LARP1A (La-related protein 1A), Arabidopsis thaliana

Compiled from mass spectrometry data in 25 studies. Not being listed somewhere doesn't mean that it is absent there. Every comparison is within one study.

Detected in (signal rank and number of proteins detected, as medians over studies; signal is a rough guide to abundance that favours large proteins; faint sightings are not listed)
embryo: #720 of 1900 (1 study)
mature pollen: #1200 of 3700 (1 study)
cell suspension culture: #1400 of 4800 (1 study)
whole plant: #2400 of 6500 (3 studies, 2300 to 3300)
cultured cells: #1800 of 3500 (3 studies, 1800 to 2600)
root: #2600 of 6200 (4 studies, 2500 to 3100)
seedling: #2600 of 4800 (10 studies, middle half 1800 to 3100)

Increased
Arabidopsis thaliana suspension cell cultures | phosphate vs phosphate-starved | 2.4× (n=4)
Arabidopsis thaliana suspension cell cultures | phosphite vs phosphate-starved | 1.7× (n=4)
whole seedlings of Arabidopsis thaliana Col-0 grown 3 days in the dark | 72 h white light vs 0 h (etiolated) | 1.6× (n=3)

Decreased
seeds of Arabidopsis thaliana accession Cvi-0 vs seeds of Arabidopsis thaliana accession Col-0 | Cvi-0 vs Col-0, imbibed seeds, polysomal fraction | 1.9× (n=3)
Arabidopsis thaliana cell suspension cultures | light-grown vs dark-grown | 1.5× (n=4)
Arabidopsis thaliana Col-0 plants | carbon starvation vs control with carbon | 1.6× (n=4)
Arabidopsis thaliana Col-0 plants | nitrogen starvation vs control with nitrogen | 4.6× (n=4)
Arabidopsis thaliana plants | carbon starvation vs control with carbon, in atg5 knockout | quantified only in atg5 control (n=4)
Arabidopsis thaliana plants | nitrogen starvation vs control with nitrogen, in atg5 knockout | 6× (n=4); this study has 3 more such comparisons

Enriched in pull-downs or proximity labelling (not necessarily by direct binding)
anti-GFP pull-downs from Arabidopsis thaliana seedlings | GFP-AGO1 pull-down vs Col-0 (no GFP) control pull-down, both after 1 h at 37°C | quantified only in GFP-AGO1 bait (n=4)

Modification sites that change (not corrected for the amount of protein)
S378 phosphorylation (Q940X9): Arabidopsis thaliana suspension cell cultures | phosphate vs phosphate-starved | 4.6× higher (n=4)
S378 phosphorylation (Q940X9): Arabidopsis thaliana suspension cell cultures | phosphate vs phosphite | 4.6× higher (n=3)
S493 phosphorylation (Q940X9): Arabidopsis thaliana suspension cell cultures | phosphate vs phosphate-starved | 6.2× higher (n=4)
S493 phosphorylation (Q940X9): Arabidopsis thaliana suspension cell cultures | phosphate vs phosphite | 3.4× higher (n=3)
S649 phosphorylation (Q940X9): Arabidopsis thaliana suspension cell cultures | phosphate vs phosphite | 3.1× lower (n=3)
T370 phosphorylation (Q940X9): Arabidopsis thaliana suspension cell cultures | phosphate vs phosphate-starved | 6.3× higher (n=4)
T487 phosphorylation (Q940X9): Arabidopsis thaliana suspension cell cultures | phosphate vs phosphate-starved | 6.7× higher (n=4)
T487 phosphorylation (Q940X9): Arabidopsis thaliana suspension cell cultures | phosphate vs phosphite | 3.4× higher (n=3)
T620 phosphorylation (Q940X9): Arabidopsis thaliana suspension cell cultures | phosphite vs phosphate-starved | 4.8× higher (n=3)
T620 phosphorylation (Q940X9): Arabidopsis thaliana suspension cell cultures | phosphate vs phosphite | 7.5× lower (n=3)